# Envelope glycoprotein M (gM) in Human cytomegalovirus

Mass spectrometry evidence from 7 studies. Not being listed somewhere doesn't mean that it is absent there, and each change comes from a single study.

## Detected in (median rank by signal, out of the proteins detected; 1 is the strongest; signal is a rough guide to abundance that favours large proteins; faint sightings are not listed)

- HFFF-TERT fibroblasts (Homo sapiens with Human betaherpesvirus 5)	#2300 of 7800 (1 study)
- HFFF2 cells (Homo sapiens with Human betaherpesvirus 5)	#2700 of 6800 (1 study)
- HFFF-TERT fibroblasts (Homo sapiens with human cytomegalovirus)	#3200 of 5800 (1 study)
- fibroblasts (Homo sapiens with human cytomegalovirus)	#4200 of 6600 (1 study)

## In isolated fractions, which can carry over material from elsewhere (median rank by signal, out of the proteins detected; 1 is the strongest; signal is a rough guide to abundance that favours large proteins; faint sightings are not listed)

- virions (Human betaherpesvirus 5 with Homo sapiens)	#28 of 2300 (2 studies, 11 to 46)
- HF-TERT fibroblasts, cell surface (Homo sapiens with human cytomegalovirus)	#61 of 1700 (1 study)